Negative-ion lipidome of the canine cancer cell line Bliley

Bliley is one of a panel of canine tumour cell lines that were tested for susceptibility to ferroptosis, a form of regulated cell death caused by lipid peroxidation. Untreated cultured cells were harvested, extracted with methyl-tert-butyl ether and analysed by reversed-phase LC-MS in negative ion mode.

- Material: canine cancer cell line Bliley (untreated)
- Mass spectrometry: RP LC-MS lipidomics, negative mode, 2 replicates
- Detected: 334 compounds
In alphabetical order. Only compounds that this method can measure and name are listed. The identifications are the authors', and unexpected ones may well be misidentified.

{"compound": "Arachidonic acid", "found_in": "2/2"}
{"compound": "CL 16:0_16:0_16:1_18:1 (tentative)", "found_in": "2/2"}
{"compound": "CL 16:0_16:0_18:1_18:1", "found_in": "2/2"}
{"compound": "CL 16:0_16:0_18:1_20:4 (tentative)", "found_in": "2/2"}
{"compound": "CL 16:0_16:1_16:1_18:1 (tentative)", "found_in": "2/2"}
{"compound": "CL 16:0_16:1_16:1_22:6 (tentative)", "found_in": "2/2"}
{"compound": "CL 16:0_16:1_18:1_18:1", "found_in": "2/2"}
{"compound": "CL 16:0_16:1_18:1_20:4 (tentative)", "found_in": "2/2"}
{"compound": "CL 16:0_18:1_18:1_18:1", "found_in": "2/2"}
{"compound": "CL 16:0_18:1_18:1_20:4 (tentative)", "found_in": "2/2"}
{"compound": "CL 16:1_16:1_16:1_18:1 (tentative)", "found_in": "2/2"}
{"compound": "CL 16:1_16:1_18:1_18:1", "found_in": "2/2"}
{"compound": "CL 16:1_16:1_18:1_18:2", "found_in": "2/2"}
{"compound": "CL 16:1_16:1_18:1_18:4 (tentative)", "found_in": "2/2"}
{"compound": "CL 16:1_16:1_18:1_20:4 (tentative)", "found_in": "2/2"}
{"compound": "CL 16:1_16:1_18:1_22:4 (tentative)", "found_in": "2/2"}
{"compound": "CL 16:1_18:1_18:1_18:1", "found_in": "2/2"}
{"compound": "CL 16:1_18:1_18:1_18:2", "found_in": "2/2"}
{"compound": "CL 16:1_18:1_18:2_18:2", "found_in": "2/2"}
{"compound": "CL 16:1_18:1_18:2_20:4", "found_in": "2/2"}
{"compound": "CL 18:1_18:1_18:1_18:1", "found_in": "2/2"}
{"compound": "CL 18:1_18:1_18:1_18:2", "found_in": "2/2"}
{"compound": "CL 18:1_18:1_18:2_18:2", "found_in": "2/2"}
{"compound": "CL 18:1_18:1_18:2_20:4 (tentative)", "found_in": "1/2"}
{"compound": "CL 18:1_18:2_18:2_18:2", "found_in": "2/2"}
{"compound": "CL 18:1_18:2_18:2_20:4", "found_in": "1/2"}
{"compound": "DHA", "found_in": "2/2"}
{"compound": "Eicosatrienoic acid", "found_in": "2/2"}
{"compound": "EPA", "found_in": "2/2"}
{"compound": "FA 16:1", "found_in": "2/2"}
{"compound": "FA 18:1", "found_in": "2/2"}
{"compound": "FA 18:2", "found_in": "2/2"}
{"compound": "LPC 16:0", "found_in": "2/2"}
{"compound": "LPC 16:1", "found_in": "2/2"}
{"compound": "LPC 18:0", "found_in": "2/2"}
{"compound": "LPC 18:1", "found_in": "2/2"}
{"compound": "LPC O-16:0", "found_in": "2/2"}
{"compound": "LPE 16:0", "found_in": "2/2"}
{"compound": "LPE 16:1", "found_in": "2/2"}
{"compound": "LPE 18:0", "found_in": "2/2"}
{"compound": "LPE 18:1", "found_in": "2/2"}
{"compound": "LPE 20:2", "found_in": "2/2"}
{"compound": "LPE 20:4", "found_in": "2/2"}
{"compound": "LPE 22:4", "found_in": "2/2"}
{"compound": "LPE 22:5", "found_in": "2/2"}
{"compound": "LPE 24:1", "found_in": "2/2"}
{"compound": "LPE O-18:1", "found_in": "2/2"}
{"compound": "LPE P-16:0", "found_in": "2/2"}
{"compound": "LPE P-20:0", "found_in": "2/2"}
{"compound": "LPG 16:0", "found_in": "2/2"}
{"compound": "LPG 18:1", "found_in": "2/2"}
{"compound": "LPG 22:6", "found_in": "2/2"}
{"compound": "LPI 18:0", "found_in": "2/2"}
{"compound": "LPI 18:1", "found_in": "2/2"}
{"compound": "LPI 20:3", "found_in": "2/2"}
{"compound": "LPI 20:4", "found_in": "2/2"}
{"compound": "LPS 18:1", "found_in": "2/2"}
{"compound": "Palmitic acid", "found_in": "2/2"}
{"compound": "PC 14:0_14:0", "found_in": "2/2"}
{"compound": "PC 14:0_14:1", "found_in": "2/2"}
{"compound": "PC 14:0_15:0", "found_in": "2/2"}
{"compound": "PC 14:0_16:0", "found_in": "2/2"}
{"compound": "PC 14:0_16:1", "found_in": "2/2"}
{"compound": "PC 14:1_16:1", "found_in": "2/2"}
{"compound": "PC 14:1_20:4", "found_in": "2/2"}
{"compound": "PC 15:0_16:0", "found_in": "2/2"}
{"compound": "PC 15:0_16:1", "found_in": "2/2"}
{"compound": "PC 15:1_16:1", "found_in": "2/2"}
{"compound": "PC 15:1_18:2", "found_in": "2/2"}
{"compound": "PC 16:0_16:0", "found_in": "2/2"}
{"compound": "PC 16:0_16:1", "found_in": "2/2"}
{"compound": "PC 16:0_17:1", "found_in": "2/2"}
{"compound": "PC 16:0_18:0", "found_in": "2/2"}
{"compound": "PC 16:0_18:1", "found_in": "2/2"}
{"compound": "PC 16:0_18:3", "found_in": "2/2"}
{"compound": "PC 16:0_20:0", "found_in": "2/2"}
{"compound": "PC 16:0_20:3", "found_in": "2/2"}
{"compound": "PC 16:0_20:4", "found_in": "2/2"}
{"compound": "PC 16:0_20:5", "found_in": "2/2"}
{"compound": "PC 16:0_22:1", "found_in": "2/2"}
{"compound": "PC 16:0_22:6", "found_in": "2/2"}
{"compound": "PC 16:0_24:0", "found_in": "2/2"}
{"compound": "PC 16:0_24:1", "found_in": "2/2"}
{"compound": "PC 16:0_26:0", "found_in": "2/2"}
{"compound": "PC 16:1_16:1", "found_in": "2/2"}
{"compound": "PC 16:1_17:1", "found_in": "2/2"}
{"compound": "PC 16:1_18:1", "found_in": "2/2"}
{"compound": "PC 16:1_18:2", "found_in": "2/2"}
{"compound": "PC 16:1_18:3", "found_in": "2/2"}
{"compound": "PC 16:1_20:4", "found_in": "2/2"}
{"compound": "PC 16:1_20:5", "found_in": "2/2"}
{"compound": "PC 16:1_22:6", "found_in": "2/2"}
{"compound": "PC 17:0_18:0", "found_in": "2/2"}
{"compound": "PC 17:1_18:1", "found_in": "2/2"}
{"compound": "PC 17:1_20:2", "found_in": "2/2"}
{"compound": "PC 17:1_20:4", "found_in": "2/2"}
{"compound": "PC 18:0_18:1", "found_in": "2/2"}
{"compound": "PC 18:0_18:3", "found_in": "2/2"}
{"compound": "PC 18:0_18:4", "found_in": "2/2"}
{"compound": "PC 18:0_20:4", "found_in": "2/2"}
{"compound": "PC 18:0_20:5", "found_in": "2/2"}
{"compound": "PC 18:0_22:3", "found_in": "2/2"}
{"compound": "PC 18:0_22:4", "found_in": "2/2"}
{"compound": "PC 18:0_22:5", "found_in": "2/2"}
{"compound": "PC 18:0_22:6", "found_in": "2/2"}
{"compound": "PC 18:0_24:4", "found_in": "2/2"}
{"compound": "PC 18:1_18:1", "found_in": "2/2"}
{"compound": "PC 18:1_18:2", "found_in": "2/2"}
{"compound": "PC 18:1_19:0", "found_in": "2/2"}
{"compound": "PC 18:1_19:1", "found_in": "2/2"}
{"compound": "PC 18:1_20:1", "found_in": "2/2"}
{"compound": "PC 18:1_20:2", "found_in": "2/2"}
{"compound": "PC 18:1_20:4", "found_in": "2/2"}
{"compound": "PC 18:1_20:5", "found_in": "2/2"}
{"compound": "PC 18:1_22:1", "found_in": "2/2"}
{"compound": "PC 18:1_22:2", "found_in": "2/2"}
{"compound": "PC 18:1_22:4", "found_in": "2/2"}
{"compound": "PC 18:1_22:5", "found_in": "2/2"}
{"compound": "PC 18:1_22:6", "found_in": "2/2"}
{"compound": "PC 18:1_24:0", "found_in": "2/2"}
{"compound": "PC 18:1_24:1", "found_in": "2/2"}
{"compound": "PC 18:1_24:2", "found_in": "2/2"}
{"compound": "PC 19:0_20:2", "found_in": "2/2"}
{"compound": "PC 20:1_20:3", "found_in": "2/2"}
{"compound": "PC 20:3_20:4", "found_in": "2/2"}
{"compound": "PC 20:4_20:4", "found_in": "2/2"}
{"compound": "PC 20:4_22:5", "found_in": "2/2"}
{"compound": "PC O-16:0/14:0", "found_in": "2/2"}
{"compound": "PC O-16:0/16:0", "found_in": "2/2"}
{"compound": "PC O-16:0/16:1", "found_in": "2/2"}
{"compound": "PC O-16:0/20:4", "found_in": "2/2"}
{"compound": "PC O-16:0/22:1", "found_in": "2/2"}
{"compound": "PC O-16:1/18:1", "found_in": "2/2"}
{"compound": "PC O-18:0/16:0", "found_in": "2/2"}
{"compound": "PC O-18:0/18:1", "found_in": "2/2"}
{"compound": "PC O-18:0/20:4", "found_in": "2/2"}
{"compound": "PC O-18:0/22:1", "found_in": "2/2"}
{"compound": "PC O-18:0/22:4", "found_in": "2/2"}
{"compound": "PC O-18:1/16:0", "found_in": "2/2"}
{"compound": "PC O-18:1/16:1", "found_in": "2/2"}
{"compound": "PC O-18:1/20:4", "found_in": "2/2"}
{"compound": "PC O-20:0/16:0", "found_in": "2/2"}
{"compound": "PC O-22:0/16:0", "found_in": "2/2"}
{"compound": "PC P-16:0/16:0", "found_in": "2/2"}
{"compound": "PC P-16:0/20:4", "found_in": "2/2"}
{"compound": "PC P-16:1/18:1", "found_in": "2/2"}
{"compound": "PC P-16:1/22:4", "found_in": "1/2"}
{"compound": "PC P-18:1/20:4", "found_in": "2/2"}
{"compound": "PE 14:0_16:0", "found_in": "2/2"}
{"compound": "PE 14:0_16:1", "found_in": "2/2"}
{"compound": "PE 14:0_20:4", "found_in": "2/2"}
{"compound": "PE 16:0/16:0", "found_in": "2/2"}
{"compound": "PE 16:0_16:1", "found_in": "2/2"}
{"compound": "PE 16:0_17:1", "found_in": "2/2"}
{"compound": "PE 16:0_18:0", "found_in": "2/2"}
{"compound": "PE 16:0_18:1", "found_in": "2/2"}
{"compound": "PE 16:0_18:3", "found_in": "2/2"}
{"compound": "PE 16:0_20:3", "found_in": "2/2"}
{"compound": "PE 16:0_20:4", "found_in": "2/2"}
{"compound": "PE 16:0_20:5", "found_in": "2/2"}
{"compound": "PE 16:0_22:6", "found_in": "2/2"}
{"compound": "PE 16:1_16:1", "found_in": "2/2"}
{"compound": "PE 16:1_17:1", "found_in": "2/2"}
{"compound": "PE 16:1_18:1", "found_in": "2/2"}
{"compound": "PE 16:1_18:2", "found_in": "2/2"}
{"compound": "PE 16:1_20:3", "found_in": "2/2"}
{"compound": "PE 16:1_20:4", "found_in": "2/2"}
{"compound": "PE 16:1_20:5", "found_in": "2/2"}
{"compound": "PE 16:1_22:6", "found_in": "2/2"}
{"compound": "PE 17:0_18:0", "found_in": "2/2"}
{"compound": "PE 17:0_20:3", "found_in": "2/2"}
{"compound": "PE 17:0_20:4", "found_in": "2/2"}
{"compound": "PE 17:1_18:1", "found_in": "2/2"}
{"compound": "PE 18:0_18:1", "found_in": "2/2"}
{"compound": "PE 18:0_18:2", "found_in": "2/2"}
{"compound": "PE 18:0_20:1", "found_in": "2/2"}
{"compound": "PE 18:0_20:2", "found_in": "2/2"}
{"compound": "PE 18:0_20:4", "found_in": "2/2"}
{"compound": "PE 18:0_20:5", "found_in": "2/2"}
{"compound": "PE 18:0_22:4", "found_in": "2/2"}
{"compound": "PE 18:0_22:5", "found_in": "2/2"}
{"compound": "PE 18:0_22:6", "found_in": "2/2"}
{"compound": "PE 18:0_24:4", "found_in": "1/2"}
{"compound": "PE 18:0_24:5 (tentative)", "found_in": "2/2"}
{"compound": "PE 18:1/18:1", "found_in": "2/2"}
{"compound": "PE 18:1_18:2", "found_in": "2/2"}
{"compound": "PE 18:1_19:0", "found_in": "2/2"}
{"compound": "PE 18:1_20:1", "found_in": "2/2"}
{"compound": "PE 18:1_20:2", "found_in": "2/2"}
{"compound": "PE 18:1_20:4", "found_in": "2/2"}
{"compound": "PE 18:1_20:5", "found_in": "2/2"}
{"compound": "PE 18:1_22:0", "found_in": "2/2"}
{"compound": "PE 18:1_22:1", "found_in": "2/2"}
{"compound": "PE 18:1_22:6", "found_in": "2/2"}
{"compound": "PE 18:1_24:0", "found_in": "2/2"}
{"compound": "PE 18:1_24:1", "found_in": "2/2"}
{"compound": "PE 18:2_24:0", "found_in": "2/2"}
{"compound": "PE 18:2_24:1", "found_in": "2/2"}
{"compound": "PE 19:0_20:2", "found_in": "2/2"}
{"compound": "PE 20:0_20:4", "found_in": "2/2"}
{"compound": "PE 20:2_22:2", "found_in": "1/2"}
{"compound": "PE 20:3_24:0", "found_in": "2/2"}
{"compound": "PE 20:4_22:0", "found_in": "2/2"}
{"compound": "PE 20:4_24:0", "found_in": "2/2"}
{"compound": "PE 20:4_24:1", "found_in": "2/2"}
{"compound": "PE O-16:0/16:0", "found_in": "2/2"}
{"compound": "PE O-16:0/18:1", "found_in": "2/2"}
{"compound": "PE O-16:0/20:2", "found_in": "2/2"}
{"compound": "PE O-16:1/16:0", "found_in": "2/2"}
{"compound": "PE O-16:1/16:1", "found_in": "2/2"}
{"compound": "PE O-16:1/18:1", "found_in": "2/2"}
{"compound": "PE O-18:0/16:0", "found_in": "2/2"}
{"compound": "PE O-18:0/20:2", "found_in": "2/2"}
{"compound": "PE O-18:0/20:3", "found_in": "1/2"}
{"compound": "PE O-18:0/22:2", "found_in": "2/2"}
{"compound": "PE O-18:1/16:0", "found_in": "2/2"}
{"compound": "PE O-18:1/18:1", "found_in": "2/2"}
{"compound": "PE O-18:1/20:0", "found_in": "2/2"}
{"compound": "PE O-18:1/20:1", "found_in": "2/2"}
{"compound": "PE O-18:1/20:2", "found_in": "2/2"}
{"compound": "PE O-18:1/22:0", "found_in": "2/2"}
{"compound": "PE O-18:1/22:1", "found_in": "2/2"}
{"compound": "PE O-18:1/22:2", "found_in": "2/2"}
{"compound": "PE O-18:1/22:4", "found_in": "2/2"}
{"compound": "PE O-20:1/16:0", "found_in": "2/2"}
{"compound": "PE O-20:1/22:4", "found_in": "2/2"}
{"compound": "PE O-22:1/20:4", "found_in": "2/2"}
{"compound": "PE P-16:0/17:1", "found_in": "2/2"}
{"compound": "PE P-16:0/18:3", "found_in": "2/2"}
{"compound": "PE P-16:0/20:4", "found_in": "2/2"}
{"compound": "PE P-16:0/20:5", "found_in": "2/2"}
{"compound": "PE P-16:0/22:4", "found_in": "2/2"}
{"compound": "PE P-16:1/20:4", "found_in": "2/2"}
{"compound": "PE P-18:0/17:0", "found_in": "2/2"}
{"compound": "PE P-18:0/17:1", "found_in": "2/2"}
{"compound": "PE P-18:0/19:1", "found_in": "2/2"}
{"compound": "PE P-18:0/20:4", "found_in": "2/2"}
{"compound": "PE P-18:0/20:5", "found_in": "2/2"}
{"compound": "PE P-18:0/22:5", "found_in": "2/2"}
{"compound": "PE P-18:1/16:1", "found_in": "2/2"}
{"compound": "PE P-18:1/18:1", "found_in": "2/2"}
{"compound": "PE P-18:1/18:2", "found_in": "2/2"}
{"compound": "PE P-18:1/20:2", "found_in": "2/2"}
{"compound": "PE P-18:1/20:4", "found_in": "2/2"}
{"compound": "PE P-18:1/20:5", "found_in": "2/2"}
{"compound": "PE P-18:1/22:2", "found_in": "2/2"}
{"compound": "PE P-18:1/22:4", "found_in": "2/2"}
{"compound": "PE P-18:1/22:5", "found_in": "2/2"}
{"compound": "PE P-18:1/22:6", "found_in": "2/2"}
{"compound": "PE P-20:0/20:4", "found_in": "2/2"}
{"compound": "PE P-20:0/22:6", "found_in": "2/2"}
{"compound": "PE P-20:1/22:1", "found_in": "2/2"}
{"compound": "PE P-20:1/22:2", "found_in": "2/2"}
{"compound": "PE P-20:1/22:5", "found_in": "2/2"}
{"compound": "PE P-22:1/20:4", "found_in": "2/2"}
{"compound": "PG 14:0_18:1", "found_in": "2/2"}
{"compound": "PG 15:0_18:1", "found_in": "2/2"}
{"compound": "PG 16:0_18:1", "found_in": "2/2"}
{"compound": "PG 16:0_22:6", "found_in": "2/2"}
{"compound": "PG 16:1_22:6", "found_in": "2/2"}
{"compound": "PG 17:0_18:1", "found_in": "2/2"}
{"compound": "PG 18:1/18:1", "found_in": "2/2"}
{"compound": "PG 18:1_18:2", "found_in": "2/2"}
{"compound": "PG 18:1_22:5", "found_in": "2/2"}
{"compound": "PG 18:2_22:6", "found_in": "2/2"}
{"compound": "PG 22:6_22:6", "found_in": "2/2"}
{"compound": "PI 14:1_16:0", "found_in": "2/2"}
{"compound": "PI 14:1_18:0", "found_in": "2/2"}
{"compound": "PI 16:0_18:1", "found_in": "2/2"}
{"compound": "PI 16:0_20:3", "found_in": "2/2"}
{"compound": "PI 16:0_20:4", "found_in": "2/2"}
{"compound": "PI 16:0_22:6", "found_in": "2/2"}
{"compound": "PI 16:0_24:4", "found_in": "2/2"}
{"compound": "PI 16:1_16:1", "found_in": "2/2"}
{"compound": "PI 16:1_18:1", "found_in": "2/2"}
{"compound": "PI 16:1_20:4", "found_in": "2/2"}
{"compound": "PI 17:0_18:0", "found_in": "2/2"}
{"compound": "PI 17:0_20:4", "found_in": "2/2"}
{"compound": "PI 17:1_20:4", "found_in": "1/2"}
{"compound": "PI 18:0_18:1", "found_in": "2/2"}
{"compound": "PI 18:0_18:2", "found_in": "2/2"}
{"compound": "PI 18:0_20:4", "found_in": "2/2"}
{"compound": "PI 18:0_22:3", "found_in": "2/2"}
{"compound": "PI 18:0_22:4", "found_in": "2/2"}
{"compound": "PI 18:0_22:6", "found_in": "2/2"}
{"compound": "PI 18:1_18:1", "found_in": "2/2"}
{"compound": "PI 18:1_20:2", "found_in": "2/2"}
{"compound": "PI 18:1_20:3", "found_in": "2/2"}
{"compound": "PI 18:1_20:4", "found_in": "2/2"}
{"compound": "PI 18:1_20:5", "found_in": "2/2"}
{"compound": "PI 18:1_22:5", "found_in": "2/2"}
{"compound": "PI 18:1_22:6", "found_in": "2/2"}
{"compound": "PI O-18:1_20:4", "found_in": "2/2"}
{"compound": "PS 14:0_16:0", "found_in": "2/2"}
{"compound": "PS 14:1_16:0", "found_in": "2/2"}
{"compound": "PS 16:0_16:0", "found_in": "2/2"}
{"compound": "PS 16:0_16:1", "found_in": "2/2"}
{"compound": "PS 16:0_18:0", "found_in": "2/2"}
{"compound": "PS 16:0_20:3", "found_in": "2/2"}
{"compound": "PS 16:0_20:4", "found_in": "2/2"}
{"compound": "PS 16:1_17:0", "found_in": "2/2"}
{"compound": "PS 16:1_18:1", "found_in": "2/2"}
{"compound": "PS 16:1_19:1", "found_in": "2/2"}
{"compound": "PS 17:1_18:0", "found_in": "2/2"}
{"compound": "PS 18:0_18:1", "found_in": "2/2"}
{"compound": "PS 18:0_20:1", "found_in": "2/2"}
{"compound": "PS 18:0_20:2", "found_in": "2/2"}
{"compound": "PS 18:0_20:3", "found_in": "2/2"}
{"compound": "PS 18:0_22:4", "found_in": "2/2"}
{"compound": "PS 18:0_24:6", "found_in": "2/2"}
{"compound": "PS 18:1_18:1", "found_in": "2/2"}
{"compound": "PS 18:1_18:2", "found_in": "2/2"}
{"compound": "PS 18:1_18:4", "found_in": "2/2"}
{"compound": "PS 18:1_19:1", "found_in": "2/2"}
{"compound": "PS 18:1_20:4", "found_in": "2/2"}
{"compound": "PS 18:1_22:0", "found_in": "2/2"}
{"compound": "PS 18:1_22:1", "found_in": "2/2"}
{"compound": "PS 18:1_24:0", "found_in": "2/2"}
{"compound": "PS 18:1_24:1", "found_in": "2/2"}
{"compound": "PS 18:2_20:3", "found_in": "2/2"}
{"compound": "PS 19:1_20:4 (tentative)", "found_in": "2/2"}
{"compound": "PS 20:1_20:2", "found_in": "2/2"}
{"compound": "PS 20:3_20:3", "found_in": "2/2"}
{"compound": "PS 20:3_20:4", "found_in": "2/2"}
{"compound": "PS 20:3_22:6", "found_in": "2/2"}
{"compound": "PS 20:4_24:1", "found_in": "2/2"}
{"compound": "PS O-16:1_20:4", "found_in": "2/2"}
{"compound": "PS O-18:1_16:1", "found_in": "2/2"}
{"compound": "PS O-18:1_18:1", "found_in": "2/2"}
{"compound": "PS O-18:1_20:4", "found_in": "2/2"}
{"compound": "PS P-18:1_16:1", "found_in": "2/2"}
{"compound": "PS P-18:1_18:1", "found_in": "2/2"}
{"compound": "PS P-18:1_20:4", "found_in": "2/2"}
{"compound": "Stearic acid", "found_in": "2/2"}

Cardiolipins make up a sizeable set of detected species, reflecting the cells' mitochondria, and arachidonoyl (20:4) and docosahexaenoyl (22:6) chains appear across PE, PC, PI and PS. Chain notation with an underscore means the two acyl chains were identified but their positions on the glycerol backbone were not. Several cardiolipin assignments are marked tentative.